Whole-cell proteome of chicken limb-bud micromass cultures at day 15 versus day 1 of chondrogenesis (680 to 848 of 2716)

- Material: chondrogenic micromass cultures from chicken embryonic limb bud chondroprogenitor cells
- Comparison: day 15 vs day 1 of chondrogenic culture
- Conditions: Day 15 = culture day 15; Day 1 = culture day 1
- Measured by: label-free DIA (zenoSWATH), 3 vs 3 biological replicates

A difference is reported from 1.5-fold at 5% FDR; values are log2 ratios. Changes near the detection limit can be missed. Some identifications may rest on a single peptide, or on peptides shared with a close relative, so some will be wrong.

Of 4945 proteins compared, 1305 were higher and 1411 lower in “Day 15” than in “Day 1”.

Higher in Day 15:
- Uncharacterized protein (MYDGF) [Q5ZMF4]; +2.0, 3/3 agree
- Pyr_redox_2 domain-containing protein (AIFM2) [E1BR24]; +2.0, 3/3 agree
- Epididymal secretory protein E1 (NPC2) [Q5ZJS7]; +2.0, 3/3 agree
- 14-3-3 protein gamma (YWHAG) [A0A3Q2U4C6]; +2.0, 3/3 agree
- Uncharacterized protein (SGCD) [E1C6L7]; +2.0, 3/3 agree
- V-type proton ATPase subunit a (ATP6V0A4) [A0A1D5PCU0]; +2.0, 3/3 agree
- Uncharacterized protein (RAB19) [F1P278]; +2.0, 3/3 agree
- TPT domain-containing protein (SLC35E3) [F1NGX8]; +2.0, 3/3 agree
- Uncharacterized protein (IDUA) [Q5F366]; +2.0, 3/3 agree
- Vimentin (NEFM) [F1NJ08]; +2.0, 3/3 agree
- Ubiquitin-like domain-containing protein (UBQLN1) [A0A3Q2TSJ2]; +2.0, 3/3 agree
- Uncharacterized protein (BAIAP2L1) [E1C7T9]; +2.0, 3/3 agree
- Uncharacterized protein (NMI) [A0A1L1RUW5]; +2.0, 3/3 agree
- Uncharacterized protein (FNDC3B) [E1BW51]; +2.0, 3/3 agree
- GOLD domain-containing protein (TMED7) [R4GGM5]; +2.0, 3/3 agree
- EGF domain-specific O-linked N-acetylglucosamine transferase (EOGT) [A0A3Q2U477]; +1.9, 3/3 agree
- Uncharacterized protein (RAP1A) [F1NSA8]; +1.9, 3/3 agree
- Thioredoxin domain-containing protein (PRDX4) [A0A1D5PLH7]; +1.9, 3/3 agree
- Glutathione S-transferase (LOC107050492) [A0A1D5P470]; +1.9, 3/3 agree
- Annexin (ANXA8L1) [E1C8K3]; +1.9, 3/3 agree
- Chloride channel protein (CLCN5) [A0A3Q2UNW9]; +1.9, 2/2 agree
- Procollagen-proline 3-dioxygenase (P3H3) [F1NGG8]; +1.9, 3/3 agree
- Uncharacterized protein (THBS1) [F1P0J8]; +1.9, 3/3 agree
- NACHT domain-containing protein (NLRX1) [A0A411E087]; +1.9, 3/3 agree
- Actin-depolymerizing factor (GSN) [A0A1D5PH32]; +1.9, 3/3 agree
- Hexosyltransferase (CSGALNACT2) [E1C2T4]; +1.9, 3/3 agree
- Uncharacterized protein (SLC1A4) [E1BRV6]; +1.9, 3/3 agree
- Receptor expression-enhancing protein (REEP5) [A0A1L1RXA5]; +1.9, 3/3 agree
- Uncharacterized protein (CD99) [E1BRC1]; +1.9, 3/3 agree
- PX domain-containing protein (HS1BP3) [E1BWB7]; +1.9, 3/3 agree
- Ras-related protein Rab (RAB32) [F1NBL3]; +1.9, 3/3 agree
- N-acylneuraminate cytidylyltransferase (CMAS) [F1NLQ2]; +1.9, 3/3 agree
- 2-phospho-D-glycerate hydro-lyase (ENO2) [A0A1L1RRN7]; +1.9, 3/3 agree
- Arylsulfatase K (ARSK) [A0A1D5PAB3]; +1.9, 2/2 agree
- Nicotinamide-nucleotide adenylyltransferase (NMNAT1) [A0A1D5NZW2]; +1.9, 3/3 agree
- Cysteine and glycine-rich protein 2 (CSRP2) [A0A1D5NYM7]; +1.9, 3/3 agree
- 2-phospho-D-glycerate hydro-lyase (ENO1) [A0A1L1RKH8]; +1.8, 3/3 agree
- Uncharacterized protein (INPP1) [A0A3Q2UIP8]; +1.8, 3/3 agree
- Ribosomal protein S6 kinase (RPS6KA5) [A0A1D5PXU3]; +1.8, 3/3 agree
- NAD(P)H-hydrate epimerase (APOA1BP) [A0A1L1RQQ1]; +1.8, 3/3 agree
- Uncharacterized protein (IQGAP2) [A0A1D5PIZ8]; +1.8, 3/3 agree
- Uncharacterized protein (PLS3) [Q5ZI39]; +1.8, 3/3 agree
- Interleukin-1 receptor-associated kinase-like 2 (IRAK2) [F1N826]; +1.8, 3/3 agree
- Copper homeostasis protein cutC homolog (CUTC) [Q5ZKA1]; +1.8, 3/3 agree
- Saposin B-type domain-containing protein (CNPY2) [A0A1D5P8F9]; +1.8, 3/3 agree
- Uncharacterized protein (P3H4) [R4GH52]; +1.8, 3/3 agree
- Uncharacterized protein (IQGAP2) [E1C2F9]; +1.8, 3/3 agree
- Uncharacterized protein (RAB43) [F1P1G4]; +1.8, 3/3 agree
- Hypoxanthine phosphoribosyltransferase (PRTFDC1) [E1C5K1]; +1.8, 3/3 agree
- PPM-type phosphatase domain-containing protein (PPM1E) [F1NZC9]; +1.8, 3/3 agree
- 14-3-3 epsilon (YWHAE) [Q6PTW9]; +1.8, 3/3 agree
- Phospholipase B-like (PLBD2) [F1P0Z3]; +1.8, 3/3 agree
- Uncharacterized protein (ACP2) [F1NDT9]; +1.8, 3/3 agree
- Uncharacterized protein (APPL2) [A0A3Q2TYX8]; +1.8, 3/3 agree
- Lactoylglutathione lyase (GLO1) [A0A1L1RZK1]; +1.8, 3/3 agree
- Glycine hydroxymethyltransferase (A0A3Q3AG75); +1.8, 3/3 agree
- Gamma-glutamylaminecyclotransferase (GGACT) [A0A3Q2U3N8]; +1.8, 3/3 agree
- DUF4097 domain-containing protein (FAM185A) [E1BQX1]; +1.8, 3/3 agree
- GDP-D-mannose dehydratase (GMDS) [A0A1D5PD70]; +1.8, 3/3 agree
- Vimentin (VIM) [F1NJ08]; +1.8, 3/3 agree
- Major vault protein (MVP) [A0A1D5PKF0]; +1.8, 3/3 agree
- Uncharacterized protein (RAB22A) [E1BTI1]; +1.8, 3/3 agree
- Uncharacterized protein (EFHD2) [A0A1D5PD25]; +1.8, 3/3 agree
- Glucose-6-phosphate isomerase (GPI) [A0A1L1RQ91]; +1.8, 3/3 agree
- Leucine rich repeat, Ig-like and transmembrane domains 3 (R4GG44); +1.8, 2/2 agree
- Uncharacterized protein (LOC107050443) [A0A3Q3A3H5]; +1.8, 3/3 agree
- Charged multivesicular body protein 2a (CHMP2A) [A0A1D5PCX2]; +1.8, 3/3 agree
- Uncharacterized protein (ARHGDIA) [F1P3P3]; +1.8, 3/3 agree
- Uncharacterized protein (NUCB2) [F1NGB1]; +1.8, 3/3 agree
- Malectin domain-containing protein (MLEC) [A0A3Q2UJM6]; +1.8, 3/3 agree
- Uncharacterized protein (GOLGA3) [A0A3Q2U9M9]; +1.8, 3/3 agree
- Calcium/calmodulin-dependent protein kinase (CAMK2B) [A0A1D5NYA6]; +1.8, 3/3 agree
- Glycogen [starch] synthase (LOC107050456) [A0A3Q2U5M9]; +1.8, 3/3 agree
- Uncharacterized protein (DHRS7) [E1BV75]; +1.8, 3/3 agree
- Alpha-L-fucosidase (FUCA2) [E1BS94]; +1.8, 3/3 agree
- Thioredoxin domain-containing protein (PRDX3) [A0A1D5PBY3]; +1.8, 3/3 agree
- Cathepsin X (CTSZ) [A0A1D5PFA7]; +1.8, 3/3 agree
- Uncharacterized protein (ARL8B) [F1P0Z7]; +1.8, 3/3 agree
- Plug_translocon domain-containing protein (SEC61A2) [A0A1D5NXC6]; +1.8, 3/3 agree
- Kinase (ITPKC) [A0A3Q2UD35]; +1.8, 3/3 agree
- Uncharacterized protein (ST3GAL3) [A0A1D5NU03]; +1.8, 2/2 agree
- Uncharacterized protein (TMEM43) [E1BUH7]; +1.7, 3/3 agree
- Glycerol-3-phosphate phosphatase (PGP) [F1NAX3]; +1.7, 3/3 agree
- GOLD domain-containing protein (TMED3) [F1P3T4]; +1.7, 3/3 agree

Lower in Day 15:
- ClpX-type ZB domain-containing protein (CLPX) [F1NA92]; -1.8, 2/2 agree
- Uncharacterized protein (CHERP) [F1NDZ9]; -1.8, 3/3 agree
- Kinesin motor domain-containing protein (KIF15) [A0A1D5P401]; -1.8, 3/3 agree
- Uncharacterized protein (SUGP1) [A0A1D5P6Z4]; -1.8, 3/3 agree
- Uncharacterized protein (CCDC12) [Q5ZK34]; -1.8, 3/3 agree
- Core histone macro-H2A (H2AFY2) [E1BR08]; -1.8, 3/3 agree
- UBC core domain-containing protein (RCJMB04_9n22) [Q5ZKN7]; -1.8, 3/3 agree
- HMG box domain-containing protein (TCF7L1) [A0A1D5P979]; -1.8, 2/2 agree
- Protein polybromo-1 (PBRM1) [A0A1D5NTL9]; -1.8, 3/3 agree
- Uncharacterized protein (RAD21) [A0A1D5PM87]; -1.8, 3/3 agree
- Sister chromatid cohesion protein DCC1 (DSCC1) [A0A1D5P8L1]; -1.8, 2/2 agree
- Nucleolar complex protein 4 homolog (NOC4L) [F1P3D2]; -1.8, 3/3 agree
- Mothers against decapentaplegic homolog (Q9W6N3); -1.8, 3/3 agree
- Uncharacterized protein (DLGAP4) [A0A1D5NXY7]; -1.8, 3/3 agree
- TLE family member 1, transcriptional corepressor (LOC100857637) [A0A1D5P5C3]; -1.8, 3/3 agree
- Complex I-B16.6 (NDUFA13) [A0A1D5P179]; -1.8, 3/3 agree
- DNA helicase (F1NH79); -1.8, 3/3 agree
- Uncharacterized protein (RRM2) [E1BXP4]; -1.8, 2/2 agree
- WH1 domain-containing protein (HOMER2) [F1N9M6]; -1.7, 2/2 agree
- Lens epithelium-derived growth factor (PSIP1) [F1NXS9]; -1.7, 3/3 agree
- Protein FAM136A (A0A3Q2U7J0); -1.7, 3/3 agree
- KH domain-containing, RNA-binding, signal transduction-associated protein 1 (KHDRBS1) [A0A1D5PJQ8]; -1.7, 3/3 agree
- Uncharacterized protein (DHX33) [Q5ZHS8]; -1.7, 2/2 agree
- Uncharacterized protein (MTA2) [A0A1D5PM61]; -1.7, 3/3 agree
- RNA helicase (LOC423693) [A0A1D5PDZ7]; -1.7, 3/3 agree
- Uncharacterized protein (A0A3Q2U7Q1); -1.7, 3/3 agree
- ATP-dependent helicase ATRX (ATRX) [A0A1D5PZA1]; -1.7, 3/3 agree
- Uncharacterized protein (ACAA1) [F1NB64]; -1.7, 3/3 agree
- Heat shock cognate protein HSP 90-beta (HSP90AB1) [A0A1D5PHC5]; -1.7, 3/3 agree
- SMK-1 domain-containing protein (PPP4R3B) [A0A1D5PRX6]; -1.7, 2/2 agree
- Histone acetyltransferase type B catalytic subunit (HAT1) [F1P5A3]; -1.7, 3/3 agree
- Proton-translocating NAD(P)(+) transhydrogenase (NNT) [E1C6A1]; -1.7, 3/3 agree
- Uncharacterized protein (MSI1) [A0A3Q2UHP1]; -1.7, 3/3 agree
- C3H1-type domain-containing protein (ZC3H13) [E1BXC5]; -1.7, 3/3 agree
- Anamorsin (CIAPIN1) [A0A1D5P9Q2]; -1.7, 3/3 agree
- SAP domain-containing protein (SARNP) [Q5ZLP5]; -1.7, 3/3 agree
- Histone deacetylase 2 (HDAC2) [A0A1D5NW46]; -1.7, 3/3 agree
- NADH dehydrogenase [ubiquinone] 1 alpha subcomplex subunit 10, mitochondrial (RCJMB04_24e8) [Q5ZIQ5]; -1.7, 3/3 agree
- Tubulin alpha chain (TUBA3E) [A0A1D5PAR5]; -1.7, 3/3 agree
- TPR_REGION domain-containing protein (TOMM70) [F1NNH9]; -1.7, 3/3 agree
- DNA topoisomerase 2 (TOP2A) [Q9DFB7]; -1.7, 3/3 agree
- Uncharacterized protein (ANK3) [A0A1D5P8M1]; -1.7, 2/2 agree
- Helicase_PWI domain-containing protein (RCJMB04_2m11) [Q5F463]; -1.7, 3/3 agree
- N-alpha-acetyltransferase 40 (NAA40) [A0A1D5P6G2]; -1.7, 3/3 agree
- Uncharacterized protein (IK) [Q5ZHM2]; -1.7, 3/3 agree
- Uncharacterized protein (AKAP8L) [A0A1D5PZG6]; -1.7, 3/3 agree
- Importin N-terminal domain-containing protein (IPO8) [A0A1D5PPJ3]; -1.7, 3/3 agree
- Uncharacterized protein (A0A3Q2TRP3); -1.7, 3/3 agree
- Mothers against decapentaplegic homolog (SMAD1) [Q56IA0]; -1.7, 3/3 agree
- Histone H2A (H2A-VII) [A0A1L1RNY8]; -1.7, 3/3 agree
- Protein HGH1 homolog (A0A3Q2TS28); -1.7, 2/2 agree
- Nuclear transcription factor Y subunit (NFYA) [A0A3Q3B0Q7]; -1.7, 2/2 agree
- Ribonucleoside-diphosphate reductase (RCJMB04_2p9) [Q5ZM69]; -1.7, 3/3 agree
- Uncharacterized protein (CCDC134) [E1BVM7]; -1.7, 3/3 agree
- Uncharacterized protein (DDI2) [A0A1D5NXK6]; -1.7, 3/3 agree
- Methionine adenosyltransferase (MAT2A) [A0A3Q2U3Q5]; -1.7, 3/3 agree
- Uncharacterized protein (RMDN3) [A0A1D5PM44]; -1.7, 3/3 agree
- THO complex subunit 7 homolog (THOC7) [F1N915]; -1.7, 3/3 agree
- UBA domain-containing protein (LOC407092) [E1C5S0]; -1.7, 3/3 agree
- Uncharacterized protein (HMGN1) [A0A452J860]; -1.7, 3/3 agree
- Uncharacterized protein (LMCD1) [E1BQR6]; -1.7, 3/3 agree
- Na(+)/H(+) exchange regulatory cofactor NHE-RF (SLC9A3R2) [F1NQR2]; -1.7, 2/2 agree
- Complex III subunit 8 (UQCRQ) [A0A1L1RXR5]; -1.7, 3/3 agree
- ENT domain-containing protein (A0A1D5PCT0); -1.7, 3/3 agree
- Uncharacterized protein (ARVCF) [A0A3Q2UCR2]; -1.6, 2/2 agree
- Uncharacterized protein (NKRF) [F1NL52]; -1.6, 3/3 agree
- Hyccin (FAM126A) [A0A1D5NUN4]; -1.6, 2/2 agree
- Uncharacterized protein (A0A3Q2UIZ8); -1.6, 3/3 agree
- Acyl-CoA-binding domain-containing protein 6 (ACBD6) [E1C483]; -1.6, 3/3 agree
- Uncharacterized protein (ARHGAP35) [A0A1D5P6Q7]; -1.6, 3/3 agree
- Nonhistone chromosomal protein HMG-14A (A3RKL2); -1.6, 3/3 agree
- Uncharacterized protein (ACAT1) [E1C0Q5]; -1.6, 3/3 agree
- AAA domain-containing protein (RFC5) [A0A1L1RNZ5]; -1.6, 3/3 agree
- Cytoplasmic tRNA 2-thiolation protein 2 (CTU2) [A0A3Q2U523]; -1.6, 2/2 agree
- Uncharacterized protein (NONO) [A0A1D5P8I3]; -1.6, 3/3 agree
- Uncharacterized protein (SMARCC1) [A0A1D5P9D7]; -1.6, 3/3 agree
- G-patch domain-containing protein (RBM6) [A0A1D5PAD2]; -1.6, 3/3 agree
- Uncharacterized protein (RBM10) [A0A1D5PQ66]; -1.6, 3/3 agree
- Uncharacterized protein (FUBP3) [Q5ZM76]; -1.6, 3/3 agree
- Uncharacterized protein (A0A3Q3AZN5); -1.6, 3/3 agree
- Uncharacterized protein (FSTL1) [F1NM70]; -1.6, 3/3 agree
- Regulation of nuclear pre-mRNA domain-containing protein 1A (RPRD1A) [F1NQ92]; -1.6, 3/3 agree
- Transcription factor BTF3 (BTF3) [H9L166]; -1.6, 3/3 agree
- Uncharacterized protein (MATN4) [E1BQ45]; -1.6, 3/3 agree
- GCFC domain-containing protein (PAXBP1) [A0A1D5PYN7]; -1.6, 2/2 agree